PF3D7_0931800 – Proteasome subunit beta type-6, putative in Plasmodium falciparum

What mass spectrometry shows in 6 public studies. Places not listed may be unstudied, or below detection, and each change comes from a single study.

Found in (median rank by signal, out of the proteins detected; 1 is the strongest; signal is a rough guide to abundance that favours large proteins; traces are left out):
  asexual blood stage (Plasmodium falciparum with Homo sapiens)  rank 440 of 5900 (1 study)
  stage V gametocytes  rank 410 of 2300 (1 study)
  cultured cells  rank 590 of 3800 (2 studies, 540 to 640)
  cultured cells (Plasmodium falciparum with Homo sapiens)  rank 1600 of 2600 (1 study)
  gametocytes  rank 2500 of 4300 (1 study)

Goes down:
  GID1 knockout vs wild type [Plasmodium falciparum parasites in cultured human red blood cells, whole cell lysate]: 1.6x (n=5)
  GID2 knockout vs wild type [Plasmodium falciparum parasites in cultured human red blood cells, whole cell lysate]: 2.1x (n=5)
  DPL deletion vs wild type, day 12 [Plasmodium falciparum IGP2 gametocytes in cultured human red blood cells]: 1.6x (n=4)

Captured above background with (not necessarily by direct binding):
  PfSAMS-GFP-BirA pull-down vs wild-type NF54 control pull-down [streptavidin pull-downs from schizont-stage Plasmodium falciparum NF54 parasites cultured in human erythrocytes]: quantified only in PfSAMS BioID (n=3)